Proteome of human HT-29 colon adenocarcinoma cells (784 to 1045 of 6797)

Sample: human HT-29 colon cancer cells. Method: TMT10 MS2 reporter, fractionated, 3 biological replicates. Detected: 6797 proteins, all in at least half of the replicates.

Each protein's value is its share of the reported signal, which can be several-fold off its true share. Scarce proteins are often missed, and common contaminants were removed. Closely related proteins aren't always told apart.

gene name,accession,description,share (%)
STX7,O15400,Syntaxin-7,0.03
RUFY1,Q96T51,RUN and FYVE domain-containing protein 1,0.03
RBBP6,Q7Z6E9,E3 ubiquitin-protein ligase RBBP6,0.03
MCM5,P33992,DNA replication licensing factor MCM5,0.03
EML2,O95834,Echinoderm microtubule-associated protein-like 2,0.03
RPS3,P23396,Small ribosomal subunit protein uS3,0.03
TBC1D4,O60343,TBC1 domain family member 4,0.03
NHSL3,Q9P206,NHS-like protein 3,0.03
NT5C3A,Q9H0P0,Cytosolic 5'-nucleotidase 3A,0.03
WDHD1,O75717,WD repeat and HMG-box DNA-binding protein 1,0.03
PSMD11,O00231,26S proteasome non-ATPase regulatory subunit 11,0.03
CLUH,I3L2B0,Clustered mitochondria protein homolog,0.03
NCAPD2,Q15021,Condensin complex subunit 1,0.03
NUP205,Q92621,Nuclear pore complex protein Nup205,0.03
SUCLA2,Q9P2R7,"Succinate--CoA ligase [ADP-forming] subunit beta, mitochondrial",0.03
ZFR,Q96KR1,Zinc finger RNA-binding protein,0.03
NNT,Q13423,"NAD(P) transhydrogenase, mitochondrial",0.03
F11R,Q9Y624,Junctional adhesion molecule A,0.03
RPL8,P62917,Large ribosomal subunit protein uL2,0.03
STUB1,Q9UNE7,E3 ubiquitin-protein ligase CHIP,0.03
SEC31A,O94979,Protein transport protein Sec31A,0.03
SUPT5H,O00267,Transcription elongation factor SPT5,0.03
BOP1,Q14137,Ribosome biogenesis protein BOP1,0.03
BZW2,Q9Y6E2,eIF5-mimic protein 1,0.03
SPINT1,O43278,Kunitz-type protease inhibitor 1,0.03
A0A1W2PNV4,A0A1W2PNV4,Actin-related protein 2/3 complex subunit 1A,0.03
PSMD3,O43242,26S proteasome non-ATPase regulatory subunit 3,0.03
GTF2F1,P35269,General transcription factor IIF subunit 1,0.03
RPL34,P49207,Large ribosomal subunit protein eL34,0.03
HMGB2,P26583,High mobility group protein B2,0.029
ACADVL,P49748,"Very long-chain specific acyl-CoA dehydrogenase, mitochondrial",0.029
API5,Q9BZZ5,Apoptosis inhibitor 5,0.029
EIF4G3,O43432,Eukaryotic translation initiation factor 4 gamma 3,0.029
NUP93,Q8N1F7,Nuclear pore complex protein Nup93,0.029
GLRX3,O76003,Glutaredoxin-3,0.029
ILK,Q13418,Scaffold protein ILK,0.029
TRIM25,Q14258,E3 ubiquitin/ISG15 ligase TRIM25,0.029
CNDP2,Q96KP4,Cytosolic non-specific dipeptidase,0.029
UGP2,Q16851,UTP--glucose-1-phosphate uridylyltransferase,0.029
GCLC,P48506,Glutamate--cysteine ligase catalytic subunit,0.029
LIG3,P49916,DNA ligase 3,0.029
SRP54,P61011,Signal recognition particle subunit SRP54,0.029
RPS18,P62269,Small ribosomal subunit protein uS13,0.029
H1-10,Q92522,Histone H1.10,0.029
MAPRE1,Q15691,Microtubule-associated protein RP/EB family member 1,0.029
AP2A1,O95782,AP-2 complex subunit alpha-1,0.029
COTL1,Q14019,Coactosin-like protein,0.029
KMT2A,Q03164,Histone-lysine N-methyltransferase 2A,0.029
PRPF40A,O75400,Pre-mRNA-processing factor 40 homolog A,0.029
NOL8,Q76FK4,Nucleolar protein 8,0.029
POP1,Q99575,Ribonucleases P/MRP protein subunit POP1,0.029
PSME3,P61289,Proteasome activator complex subunit 3,0.029
RPL14,P50914,Large ribosomal subunit protein eL14,0.029
RBM26,Q5T8P6,RNA-binding protein 26,0.029
CPD,O75976,Carboxypeptidase D,0.029
CUL4B,Q13620,Cullin-4B,0.029
GNAS,P63092,Guanine nucleotide-binding protein G(s) subunit alpha isoforms short,0.029
SBDS,Q9Y3A5,Ribosome maturation protein SBDS,0.029
MDH1,P40925,"Malate dehydrogenase, cytoplasmic",0.029
THYN1,Q9P016,Thymocyte nuclear protein 1,0.029
HNRNPAB,Q99729,Heterogeneous nuclear ribonucleoprotein A/B,0.029
PSMC6,P62333,26S proteasome regulatory subunit 10B,0.029
NCAPH,Q15003,Condensin complex subunit 2,0.029
XPO5,Q9HAV4,Exportin-5,0.028
RPL17,P18621,Large ribosomal subunit protein uL22,0.028
CTR9,Q6PD62,RNA polymerase-associated protein CTR9 homolog,0.028
DIS3,Q9Y2L1,Exosome complex exonuclease RRP44,0.028
TTC1,Q99614,Tetratricopeptide repeat protein 1,0.028
MYBBP1A,Q9BQG0,Myb-binding protein 1A,0.028
EPB41L1,Q9H4G0,Band 4.1-like protein 1,0.028
TSR1,Q2NL82,Pre-rRNA-processing protein TSR1 homolog,0.028
ARHGAP29,Q52LW3,Rho GTPase-activating protein 29,0.028
PCYT1A,P49585,Choline-phosphate cytidylyltransferase A,0.028
PHB2,Q99623,Prohibitin-2,0.028
GATAD2A,Q86YP4,Transcriptional repressor p66-alpha,0.028
SYMPK,Q92797,Symplekin,0.028
U2AF2,P26368,Splicing factor U2AF 65 kDa subunit,0.028
RTF1,Q92541,RNA polymerase-associated protein RTF1 homolog,0.028
PHLDB1,Q86UU1,Pleckstrin homology-like domain family B member 1,0.028
DNAJC2,Q99543,DnaJ homolog subfamily C member 2,0.028
SRSF3,P84103,Serine/arginine-rich splicing factor 3,0.028
BAG2,O95816,BAG family molecular chaperone regulator 2,0.028
SIN3A,Q96ST3,Paired amphipathic helix protein Sin3a,0.028
PTPN23,Q9H3S7,Tyrosine-protein phosphatase non-receptor type 23,0.028
DNAJA2,O60884,DnaJ homolog subfamily A member 2,0.028
PBRM1,Q86U86,Protein polybromo-1,0.028
NOL6,Q9H6R4,Nucleolar protein 6,0.028
EDC4,Q6P2E9,Enhancer of mRNA-decapping protein 4,0.028
SFXN1,Q9H9B4,Sideroflexin-1,0.028
SSBP1,Q04837,"Single-stranded DNA-binding protein, mitochondrial",0.028
MSH6,P52701,DNA mismatch repair protein Msh6,0.028
RBBP4,Q09028,Histone-binding protein RBBP4,0.028
RPL23A,P62750,Large ribosomal subunit protein uL23,0.028
SEPTIN11,Q9NVA2,Septin-11,0.028
RDX,P35241,Radixin,0.028
RBM10,P98175,RNA-binding protein 10,0.028
PDLIM1,O00151,PDZ and LIM domain protein 1,0.028
HMGCS1,Q01581,"Hydroxymethylglutaryl-CoA synthase, cytoplasmic",0.028
PARK7,Q99497,Parkinson disease protein 7,0.028
PSMA6,P60900,Proteasome subunit alpha type-6,0.028
SRSF1,Q07955,Serine/arginine-rich splicing factor 1,0.028
HMOX2,P30519,Heme oxygenase 2,0.028
YLPM1,P49750,YLP motif-containing protein 1,0.028
PHF3,Q92576,PHD finger protein 3,0.028
FAM83H,Q6ZRV2,Protein FAM83H,0.028
HIBCH,Q6NVY1,"3-hydroxyisobutyryl-CoA hydrolase, mitochondrial",0.028
ARHGAP1,Q07960,Rho GTPase-activating protein 1,0.028
WAPL,Q7Z5K2,Wings apart-like protein homolog,0.028
EIF3H,O15372,Eukaryotic translation initiation factor 3 subunit H,0.028
GSTK1,Q9Y2Q3,Glutathione S-transferase kappa 1,0.028
CKAP4,Q07065,Cytoskeleton-associated protein 4,0.027
STARD10,Q9Y365,START domain-containing protein 10,0.027
MBNL1,Q9NR56,Muscleblind-like protein 1,0.027
PSMD12,O00232,26S proteasome non-ATPase regulatory subunit 12,0.027
TXLNG,Q9NUQ3,Gamma-taxilin,0.027
NAP1L4,Q99733,Nucleosome assembly protein 1-like 4,0.027
NARS1,O43776,"Asparagine--tRNA ligase, cytoplasmic",0.027
PRC1,O43663,Protein regulator of cytokinesis 1,0.027
GAK,O14976,Cyclin-G-associated kinase,0.027
RPL6,Q02878,Large ribosomal subunit protein eL6,0.027
SNW1,Q13573,SNW domain-containing protein 1,0.027
DNAJC8,O75937,DnaJ homolog subfamily C member 8,0.027
ECPAS,Q5VYK3,Proteasome adapter and scaffold protein ECM29,0.027
SAFB2,Q14151,Scaffold attachment factor B2,0.027
SLC1A5,Q15758,Neutral amino acid transporter B(0),0.027
DKC1,O60832,H/ACA ribonucleoprotein complex subunit DKC1,0.027
COG4,Q9H9E3,Conserved oligomeric Golgi complex subunit 4,0.027
EIF5,P55010,Eukaryotic translation initiation factor 5,0.027
S100A4,P26447,Protein S100-A4,0.027
BCCIP,Q9P287,BRCA2 and CDKN1A-interacting protein,0.027
CACYBP,Q9HB71,Calcyclin-binding protein,0.027
PSIP1,O75475,PC4 and SFRS1-interacting protein,0.027
UHRF1,Q96T88,E3 ubiquitin-protein ligase UHRF1,0.027
TOMM34,Q15785,Mitochondrial import receptor subunit TOM34,0.027
PFAS,O15067,Phosphoribosylformylglycinamidine synthase,0.027
DHX30,Q7L2E3,ATP-dependent RNA helicase DHX30,0.027
NOP58,Q9Y2X3,Nucleolar protein 58,0.027
DDX39B,Q13838,Spliceosome RNA helicase DDX39B,0.027
SORD,Q00796,Sorbitol dehydrogenase,0.027
PSMA3,P25788,Proteasome subunit alpha type-3,0.027
C11orf98,E9PRG8,Uncharacterized protein C11orf98,0.027
CALCOCO1,Q9P1Z2,Calcium-binding and coiled-coil domain-containing protein 1,0.027
TXNDC5,Q8NBS9,Thioredoxin domain-containing protein 5,0.027
LYPLA1,O75608,Acyl-protein thioesterase 1,0.027
DTYMK,P23919,Thymidylate kinase,0.027
NAPRT,Q6XQN6,Nicotinate phosphoribosyltransferase,0.027
PNPT1,Q8TCS8,"Polyribonucleotide nucleotidyltransferase 1, mitochondrial",0.027
IDH3A,P50213,"Isocitrate dehydrogenase [NAD] subunit alpha, mitochondrial",0.027
NUP210,Q8TEM1,Nuclear pore membrane glycoprotein 210,0.027
SLC25A22,Q9H936,Mitochondrial glutamate carrier 1,0.027
SKIC3,Q6PGP7,Superkiller complex protein 3,0.027
ATXN2,Q99700,Ataxin-2,0.027
ARHGDIA,P52565,Rho GDP-dissociation inhibitor 1,0.027
SLC25A5,P05141,ADP/ATP translocase 2,0.027
ZMYM2,Q9UBW7,Zinc finger MYM-type protein 2,0.027
ECH1,Q13011,"Delta(3,5)-Delta(2,4)-dienoyl-CoA isomerase, mitochondrial",0.027
KLK6,Q92876,Kallikrein-6,0.027
VDAC2,P45880,Non-selective voltage-gated ion channel VDAC2,0.027
CDK12,Q9NYV4,Cyclin-dependent kinase 12,0.027
AIMP2,Q13155,Aminoacyl tRNA synthase complex-interacting multifunctional protein 2,0.027
CTNNB1,P35222,Catenin beta-1,0.027
PARP14,Q460N5,Protein mono-ADP-ribosyltransferase PARP14,0.027
SNU13,P55769,NHP2-like protein 1,0.027
EDF1,O60869,Endothelial differentiation-related factor 1,0.026
STMN1,P16949,Stathmin,0.026
CS,O75390,"Citrate synthase, mitochondrial",0.026
DCTN2,Q13561,Dynactin subunit 2,0.026
DNAJC9,Q8WXX5,DnaJ homolog subfamily C member 9,0.026
GSS,P48637,Glutathione synthetase,0.026
RPL26,P61254,Large ribosomal subunit protein uL24,0.026
PRDX3,P30048,"Thioredoxin-dependent peroxide reductase, mitochondrial",0.026
SERPINB5,P36952,Serpin B5,0.026
TRMT6,Q9UJA5,tRNA (adenine(58)-N(1))-methyltransferase non-catalytic subunit TRM6,0.026
ARFGAP1,Q8N6T3,ADP-ribosylation factor GTPase-activating protein 1,0.026
MTDH,Q86UE4,Protein LYRIC,0.026
NLN,Q9BYT8,"Neurolysin, mitochondrial",0.026
PSMD6,Q15008,26S proteasome non-ATPase regulatory subunit 6,0.026
PLOD3,O60568,Multifunctional procollagen lysine hydroxylase and glycosyltransferase LH3,0.026
SETD3,Q86TU7,Actin-histidine N-methyltransferase,0.026
NUP214,P35658,Nuclear pore complex protein Nup214,0.026
ARHGEF5,Q12774,Rho guanine nucleotide exchange factor 5,0.026
RAE1,P78406,mRNA export factor RAE1,0.026
AHCYL1,O43865,S-adenosylhomocysteine hydrolase-like protein 1,0.026
UQCRC2,P22695,"Cytochrome b-c1 complex subunit 2, mitochondrial",0.026
PPP1R13L,Q8WUF5,RelA-associated inhibitor,0.026
STK10,O94804,Serine/threonine-protein kinase 10,0.026
WARS1,P23381,"Tryptophan--tRNA ligase, cytoplasmic",0.026
DHRS11,Q6UWP2,Dehydrogenase/reductase SDR family member 11,0.026
LTA4H,P09960,Leukotriene A-4 hydrolase,0.026
ANKFY1,Q9P2R3,Rabankyrin-5,0.026
WDR70,Q9NW82,WD repeat-containing protein 70,0.026
NSD2,O96028,Histone-lysine N-methyltransferase NSD2,0.026
SLC4A1AP,Q9BWU0,Kanadaptin,0.026
CHAMP1,Q96JM3,Chromosome alignment-maintaining phosphoprotein 1,0.026
ASNS,P08243,Asparagine synthetase [glutamine-hydrolyzing],0.026
NAPA,P54920,Alpha-soluble NSF attachment protein,0.026
GALNT7,Q86SF2,N-acetylgalactosaminyltransferase 7,0.026
HEXB,P07686,Beta-hexosaminidase subunit beta,0.026
PUM3,Q15397,Pumilio homolog 3,0.026
RPL10,P27635,Large ribosomal subunit protein uL16,0.026
PARD3,Q8TEW0,Partitioning defective 3 homolog,0.026
SCAF11,Q99590,Protein SCAF11,0.026
CTBP1,Q13363,C-terminal-binding protein 1,0.026
CEP131,Q9UPN4,Centrosomal protein of 131 kDa,0.026
CHD1,O14646,Chromodomain-helicase-DNA-binding protein 1,0.026
BAG6,P46379,Large proline-rich protein BAG6,0.026
WBP11,Q9Y2W2,WW domain-binding protein 11,0.026
ITGB5,P18084,Integrin beta-5,0.026
PTPN11,Q06124,Tyrosine-protein phosphatase non-receptor type 11,0.026
SDF4,Q9BRK5,45 kDa calcium-binding protein,0.026
PFDN5,Q99471,Prefoldin subunit 5,0.026
THOP1,P52888,Thimet oligopeptidase,0.025
UFL1,O94874,E3 UFM1-protein ligase 1,0.025
CLPB,Q9H078,Mitochondrial disaggregase,0.025
PREP,P48147,Prolyl endopeptidase,0.025
SLC25A3,Q00325,Solute carrier family 25 member 3,0.025
DBNL,Q9UJU6,Drebrin-like protein,0.025
ARID1A,O14497,AT-rich interactive domain-containing protein 1A,0.025
PSMC1,P62191,26S proteasome regulatory subunit 4,0.025
DNAJA1,P31689,DnaJ homolog subfamily A member 1,0.025
RPL35,P42766,Large ribosomal subunit protein uL29,0.025
CD151,P48509,CD151 antigen,0.025
FBL,P22087,rRNA 2'-O-methyltransferase fibrillarin,0.025
ERCC6L,Q2NKX8,DNA excision repair protein ERCC-6-like,0.025
CEMIP2,Q9UHN6,Cell surface hyaluronidase CEMIP2,0.025
RPL31,P62899,Large ribosomal subunit protein eL31,0.025
RPS6KA4,O75676,Ribosomal protein S6 kinase alpha-4,0.025
UBE2M,P61081,NEDD8-conjugating enzyme Ubc12,0.025
HEATR1,Q9H583,HEAT repeat-containing protein 1,0.025
STK4,Q13043,Serine/threonine-protein kinase 4,0.025
ANKLE2,Q86XL3,Ankyrin repeat and LEM domain-containing protein 2,0.025
GPKOW,Q92917,G-patch domain and KOW motifs-containing protein,0.025
AGL,P35573,Glycogen debranching enzyme,0.025
TOP2B,Q02880,DNA topoisomerase 2-beta,0.025
MYCBP2,O75592,E3 ubiquitin-protein ligase MYCBP2,0.025
RBM47,A0AV96,RNA-binding protein 47,0.025
SPEN,Q96T58,Msx2-interacting protein,0.025
INTS13,Q9NVM9,Integrator complex subunit 13,0.025
FAM50A,Q14320,Protein FAM50A,0.025
CRABP2,P29373,Cellular retinoic acid-binding protein 2,0.025
ARPC2,O15144,Actin-related protein 2/3 complex subunit 2,0.025
DIAPH3,Q9NSV4,Protein diaphanous homolog 3,0.025
STAT3,P40763,Signal transducer and activator of transcription 3,0.025
PSMC2,P35998,26S proteasome regulatory subunit 7,0.025
ABHD12,Q8N2K0,Lysophosphatidylserine lipase ABHD12,0.025
SQOR,Q9Y6N5,"Sulfide:quinone oxidoreductase, mitochondrial",0.025
BZW1,Q7L1Q6,eIF5-mimic protein 2,0.025
NPLOC4,Q8TAT6,Nuclear protein localization protein 4 homolog,0.025
CC2D1B,Q5T0F9,Coiled-coil and C2 domain-containing protein 1B,0.025
FH,P07954,"Fumarate hydratase, mitochondrial",0.025
TCF20,Q9UGU0,Transcription factor 20,0.025
ECT2,Q9H8V3,Protein ECT2,0.025
B4DLN1,B4DLN1,Mitochondrial dicarboxylate carrier,0.025
RRP12,Q5JTH9,RRP12-like protein,0.025
RRP1,P56182,Ribosomal RNA processing protein 1 homolog A,0.025
SF1,Q15637,Splicing factor 1,0.025
CAPG,P40121,Macrophage-capping protein,0.025
GSR,P00390,"Glutathione reductase, mitochondrial",0.025
UPF2,Q9HAU5,Regulator of nonsense transcripts 2,0.025
CALB2,P22676,Calretinin,0.024
PPAN,Q9NQ55,Suppressor of SWI4 1 homolog,0.024
RPL29,P47914,Large ribosomal subunit protein eL29,0.024